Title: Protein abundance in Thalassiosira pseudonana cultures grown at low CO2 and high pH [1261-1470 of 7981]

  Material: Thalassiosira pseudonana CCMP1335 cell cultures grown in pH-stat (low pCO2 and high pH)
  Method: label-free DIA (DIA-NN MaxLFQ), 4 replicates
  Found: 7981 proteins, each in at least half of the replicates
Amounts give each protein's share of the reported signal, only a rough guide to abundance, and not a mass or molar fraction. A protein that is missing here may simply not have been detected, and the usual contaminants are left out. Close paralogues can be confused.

Rank	Gene	Protein	Abundance (ppm)
1261	THAPSDRAFT_23908	CNNM transmembrane domain-containing protein	84
1262	NTT6	ADP,ATP carrier protein	84
1263	THAPSDRAFT_269901	thermospermine synthase	84
1264	THAPSDRAFT_268271	signal-recognition-particle GTPase	84
1265	THAPSDRAFT_34227	Serine/threonine protein phosphatase 2A regulatory subunit	84
1266	FEN1	Flap endonuclease 1	84
1267	THAPSDRAFT_5021	3-oxoacyl-[acyl-carrier-protein] synthase	83
1268	THAPSDRAFT_19662	Vesicle transport protein	83
1269	THAPSDRAFT_37838	Carboxypeptidase	83
1270	THAPSDRAFT_22952	GmrSD restriction endonucleases N-terminal domain-containing protein	83
1271	THAPSDRAFT_21046	Uncharacterized protein	83
1272	THAPS_19298	F-type H-ATPase delta subunit	83
1273	THAPSDRAFT_23290	Uncharacterized protein	83
1274	THAPSDRAFT_bd174	Tim17-like protein	83
1275	THAPSDRAFT_33044	Lysine--tRNA ligase	83
1276	THAPSDRAFT_24016	Uncharacterized protein	83
1277	THAPSDRAFT_18613	ATP-dependent Clp protease proteolytic subunit	83
1278	THAPSDRAFT_8940	Uncharacterized protein	82
1279	THAPSDRAFT_38289	RCK N-terminal domain-containing protein	82
1280	THAPSDRAFT_38776	Ribosome biogenesis protein BOP1 homolog	82
1281	THAPSDRAFT_270364	3-dehydroquinate synthase, chloroplastic	82
1282	THAPSDRAFT_34992	CAP N-terminal domain-containing protein	82
1283	THAPSDRAFT_13023	Xaa-Pro aminopeptidase	82
1284	THAPSDRAFT_15123	USP domain-containing protein	82
1285	THAPSDRAFT_33780	Ubiquitin-like domain-containing protein	82
1286	THAPSDRAFT_262575	Dihydroorotate dehydrogenase (fumarate)	82
1287	THAPSDRAFT_24560	Thioredoxin domain-containing protein	82
1288	THAPSDRAFT_270331	Uncharacterized protein	82
1289	THAPSDRAFT_262530	Receptor expression-enhancing protein	82
1290	THAPSDRAFT_268548	S-formylglutathione hydrolase	81
1291	THAPS_6971	Metallo-beta-lactamase domain-containing protein	81
1292	PSBP	PSBP, photosystem II oxygen-evolving complex 23K protein	81
1293	THAPSDRAFT_23013	Uncharacterized protein	81
1294	THAPSDRAFT_3057	Carbamate kinase	81
1295	THAPS_35523	Isocitrate lyase	81
1296	THAPSDRAFT_270092	Uncharacterized protein	81
1297	vhl1	Prefoldin protein	81
1298	THAPSDRAFT_22985	Ribosome biogenesis protein WDR12 homolog	81
1299	RPT3	26S proteasome ATPase regulatory subunit	81
1300	THAPSDRAFT_11220	Eukaryotic translation initiation factor 2A	81
1301	THAPSDRAFT_37920	Peptidyl-prolyl cis-trans isomerase	80
1302	THAPSDRAFT_10102	2-C-methyl-D-erythritol 2,4-cyclodiphosphate synthase	80
1303	THAPSDRAFT_25027	RRM domain-containing protein	80
1304	THAPSDRAFT_270261	Thioredoxin domain-containing protein	80
1305	THAPSDRAFT_33926	Obtusifoliol 14-alpha demethylase	80
1306	THAPSDRAFT_4382	Thylakoid membrane protein	80
1307	GGPS1	Geranylgeranyl pyrophosphate synthetase	80
1308	THAPSDRAFT_23245	S1 motif domain-containing protein	80
1309	THAPSDRAFT_260959	Atp-dependent helicase	80
1310	THAPSDRAFT_4318	Mitochondrial import inner membrane translocase subunit Tim21	80
1311	THAPSDRAFT_270256	Thioredoxin domain-containing protein	80
1312	THAPSDRAFT_34006	SAM-dependent MTase RsmB/NOP-type domain-containing protein	80
1313	THAPSDRAFT_24864	ATP synthase subunit b	80
1314	THAPSDRAFT_39740	W2 domain-containing protein	80
1315	THAPSDRAFT_35091	RNA recognition motif domain-containing protein	79
1316	THAPSDRAFT_28795	L domain-like protein	79
1317	THAPSDRAFT_35084	Uncharacterized protein	79
1318	ALATS1	Alanine--tRNA ligase	79
1319	THAPSDRAFT_37156	ribose-phosphate diphosphokinase	79
1320	THAPSDRAFT_36206	Protein RER1	79
1321	THAPSDRAFT_24233	ER membrane protein complex subunit 1	79
1322	THAPSDRAFT_33153	peptidylprolyl isomerase	79
1323	THAPSDRAFT_11659	Uncharacterized protein	78
1324	THAPSDRAFT_8258	Guanylate cyclase domain-containing protein	78
1325	THAPS_41433	Glutathione reductase	78
1326	THAPSDRAFT_33941	Mitochondrial carrier protein	78
1327	THAPSDRAFT_268256	Probable phosphoribosyl-amp cyclohydrolase	78
1328	THAPSDRAFT_22027	Uncharacterized protein	78
1329	THAPSDRAFT_7507	Plastid lipid-associated protein/fibrillin conserved domain-containing protein	78
1330	THAPSDRAFT_10068	Uncharacterized protein	78
1331	THAPSDRAFT_11175	Mitofilin	78
1332	RPI2	ribose-5-phosphate isomerase	78
1333	THAPSDRAFT_32507	Ribosome recycling factor domain-containing protein	78
1334	THAPSDRAFT_22303	PWI domain-containing protein	78
1335	THAPSDRAFT_260805	signal-recognition-particle GTPase	78
1336	THAPSDRAFT_7356	Ribosomal protein L46 N-terminal domain-containing protein	78
1337	THAPSDRAFT_24030	Alpha-L-glutamate ligase-related protein ATP-grasp domain-containing protein	78
1338	THAPSDRAFT_25844	Uncharacterized protein	78
1339	THAPSDRAFT_34265	peptidylprolyl isomerase	77
1340	THAPSDRAFT_bd1807	Ribosome biogenesis regulatory protein	77
1341	THAPSDRAFT_32996	tRNA-dihydrouridine(47) synthase [NAD(P)(+)]	77
1342	THAPSDRAFT_36334	ABC transporter domain-containing protein	77
1343	Ppx1	Protoporphyrinogen oxidase	77
1344	THAPSDRAFT_24754	PD-(D/E)XK endonuclease-like domain-containing protein	77
1345	THAPS_41314	Electron transfer flavoprotein subunit beta	77
1346	THAPSDRAFT_14638	Casein kinase I	77
1347	THAPSDRAFT_6139	Uncharacterized protein	77
1348	THAPSDRAFT_39953	ATP-dependent RNA helicase	77
1349	THAPSDRAFT_21348	Uncharacterized protein	77
1350	THAPSDRAFT_3817	Uncharacterized protein	77
1351	THAPSDRAFT_8498	Ribosomal protein L9 domain-containing protein	77
1352	HSP104	Member of the HSP104/clp superfamily	76
1353	THAPSDRAFT_31150	30S ribosomal protein S9	76
1354	THAPSDRAFT_25808	Mitochondrial carrier protein	76
1355	THAPSDRAFT_22432	Ubiquitin-conjugating enzyme e2-16kda, ubiquitin protein ligase	76
1356	THAPSDRAFT_25686	Nucleoprotein TPR/MLP1-2 domain-containing protein	76
1357	THAPSDRAFT_267964	Cullin	76
1358	THAPSDRAFT_2331	Helicase-associated domain-containing protein	76
1359	THAPS_23354	RNA-binding protein of the pumilio family	76
1360	THAPSDRAFT_37442	H/ACA ribonucleoprotein complex subunit 2	76
1361	THAPSDRAFT_262261	PPM-type phosphatase domain-containing protein	76
1362	THAPS_23552	Uncharacterized protein	76
1363	DDE	Diadinoxanthin de-epoxidase	76
1364	THAPSDRAFT_35135	non-specific serine/threonine protein kinase	76
1365	THAPSDRAFT_38006	peptidylprolyl isomerase	75
1366	THAPSDRAFT_42282	RNA helicase	75
1367	THAPSDRAFT_bd718	GST N-terminal domain-containing protein	75
1368	THAPSDRAFT_22424	peptidylprolyl isomerase	75
1369	THAPSDRAFT_268059	CHCH domain-containing protein	75
1370	THAPSDRAFT_24812	Gfo/Idh/MocA-like oxidoreductase N-terminal domain-containing protein	75
1371	THAPSDRAFT_261047	Mitochondrial energy transfer protein	75
1372	THAPSDRAFT_26548	Inositol 2-dehydrogenase	75
1373	THAPSDRAFT_30924	inositol-3-phosphate synthase	75
1374	ALAT_1	Alanine aminotransferase 1	75
1375	THAPSDRAFT_3903	Uncharacterized protein	75
1376	THAPSDRAFT_7539	PDZ domain-containing protein	74
1377	THAPSDRAFT_5931	Uncharacterized protein	74
1378	THAPSDRAFT_28028	PCI domain-containing protein	74
1379	rfC_1	Replication factor C subunit 2	74
1380	THAPSDRAFT_3520	Uncharacterized protein	74
1381	Tpt3	Sugar phosphate transporter domain-containing protein	74
1382	DHC1_2	Dynein heavy chain, cytoplasmic	74
1383	THAPSDRAFT_1210	Uncharacterized protein	74
1384	THAPS_29018	60S ribosomal export protein NMD3	74
1385	THAPSDRAFT_6547	FHA domain-containing protein	74
1386	RT4	U3 small nucleolar ribonucleoprotein protein IMP3	74
1387	THAPSDRAFT_24963	WSC domain-containing protein	74
1388	THAPS_23385	Helicase-associated domain-containing protein	74
1389	THAPSDRAFT_34698	Transcriptional regulatory protein	74
1390	THAPSDRAFT_9073	Uncharacterized protein	74
1391	THAPSDRAFT_261284	Aldo/keto reductase	73
1392	THAPS_10876	BRCT domain-containing protein	73
1393	THAPSDRAFT_2946	UMP-CMP kinase	73
1394	THAPSDRAFT_269163	Serine aminopeptidase S33 domain-containing protein	73
1395	THAPSDRAFT_4170	Integrase zinc-binding domain-containing protein	73
1396	THAPSDRAFT_24429	Protein arginine N-methyltransferase	73
1397	CAS1	Terpene cyclase/mutase family member	73
1398	THAPSDRAFT_31822	Uncharacterized protein	73
1399	THAPSDRAFT_21886	Pentacotripeptide-repeat region of PRORP domain-containing protein	73
1400	THAPSDRAFT_40798	mRNA cap-binding protein	73
1401	THAPSDRAFT_21619	EF-hand domain-containing protein	73
1402	THAPSDRAFT_22899	Uncharacterized protein	73
1403	THAPSDRAFT_39497	Arf-type small G protein	73
1404	THAPS_23402	Signal peptidase complex subunit 2	73
1405	rfC_3	Replication factor C 37 KD subunit	73
1406	THAPSDRAFT_37198	LOV domain-containing protein	73
1407	THAPS_263191	ArfGEF	72
1408	THAPSDRAFT_25794	Uncharacterized protein	72
1409	THAPSDRAFT_22850	START domain-containing protein	72
1410	APA1	Alpha subunit of tetrameric clathrin adaptor complex AP1	72
1411	THAPSDRAFT_268880	WD40-repeat protein	72
1412	THAPSDRAFT_24540	Protein ENHANCED DISEASE RESISTANCE 2 C-terminal domain-containing protein	72
1413	THAPSDRAFT_7804	Uncharacterized protein	72
1414	THAPSDRAFT_2124	Type III pantothenate kinase	72
1415	THAPSDRAFT_22140	Uncharacterized protein	72
1416	THAPS_7166	Phosphoglycerate mutase	71
1417	Lhcf11	Fucoxanthin-chlorophyll a-c binding protein, plastid	71
1418	THAPSDRAFT_2209	Uncharacterized protein	71
1419	THAPSDRAFT_24639	EH domain-containing protein	71
1420	THAPSDRAFT_22334	RRP15-like protein	71
1421	bioD	Dethiobiotin synthetase	71
1422	MTF1	Methionyl-tRNA formyltransferase, mitochondrial	71
1423	RM11	Large ribosomal subunit protein uL11m	71
1424	THAPSDRAFT_23196	RRM domain-containing protein	71
1425	THAPSDRAFT_24042	CMP/dCMP-type deaminase domain-containing protein	71
1426	THAPSDRAFT_263781	Sulfate transporter	71
1427	THAPSDRAFT_29183	(R)-citramalate synthase	71
1428	THAPSDRAFT_25492	CRAL-TRIO domain-containing protein	71
1429	THAPS_6889	SnoaL-like domain-containing protein	71
1430	THAPSDRAFT_268118	Uncharacterized protein	71
1431	THAPSDRAFT_15950	Signal peptide peptidase	70
1432	RM4	Large ribosomal subunit protein uL4m	70
1433	MTS1	methionine--tRNA ligase	70
1434	THAPSDRAFT_38575	NAD(P)-binding protein	70
1435	THAPSDRAFT_3951	Plastid lipid-associated protein/fibrillin conserved domain-containing protein	70
1436	THAPSDRAFT_31907	4-(cytidine 5'-diphospho)-2-C-methyl-D-erythritol kinase	70
1437	THAPSDRAFT_7957	Uncharacterized protein	70
1438	THAPSDRAFT_32414	GTPase Der	70
1439	TRXR1	thioredoxin-disulfide reductase (NADPH)	70
1440	THAPSDRAFT_23778	Uncharacterized protein	70
1441	THAPSDRAFT_268746	Ran binding protein 7	70
1442	THAPSDRAFT_24932	Thioredoxin domain-containing protein	70
1443	THAPSDRAFT_27451	RuvB-like helicase	70
1444	THAPSDRAFT_268744	Threonylcarbamoyl-AMP synthase	70
1445	THAPSDRAFT_24478	LRRK2 ARM repeat domain-containing protein	70
1446	THAPSDRAFT_22696	Peptidyl dipeptidase	70
1447	THAPSDRAFT_30986	Thioredoxin domain-containing protein	70
1448	THAPSDRAFT_25281	NAD(P)-binding domain-containing protein	70
1449	THAPSDRAFT_11709	SGNH hydrolase-type esterase domain-containing protein	70
1450	THAPSDRAFT_1896	Uncharacterized protein	70
1451	THAPSDRAFT_22842	Succinate dehydrogenase [ubiquinone] cytochrome b small subunit	69
1452	THAPSDRAFT_268488	Squalene synthase	69
1453	THAPSDRAFT_24642	GST C-terminal domain-containing protein	69
1454	THAPS_10818	tRNA-binding domain-containing protein	69
1455	RT5	RT5, ribosomal protein 5	69
1456	THAPS_23472	Uncharacterized protein	69
1457	THAPSDRAFT_41025	Histone deacetylase	69
1458	TopoII_1	DNA topoisomerase 2	69
1459	THAPSDRAFT_268157	J domain-containing protein	69
1460	THAPSDRAFT_21517	NAD(P)-binding domain-containing protein	69
1461	ACD1	Short-chain specific acyl-CoA dehydrogenase, mitochondrial	69
1462	THAPSDRAFT_261826	Sec14p-like protein	69
1463	THAPSDRAFT_42169	Nucleolar protein 10	69
1464	THAPSDRAFT_735	NADH dehydrogenase	69
1465	THAPSDRAFT_269387	intramembrane prenyl-peptidase Rce1	69
1466	THAPSDRAFT_25144	RRM domain-containing protein	69
1467	THAPSDRAFT_31047	Brix domain-containing protein	69
1468	THAPSDRAFT_4946	Uncharacterized protein	69
1469	Lhcr7	Fucoxanthin chl a/c light-harvesting protein	69
1470	RPN	26S proteasome regulatory subunit	69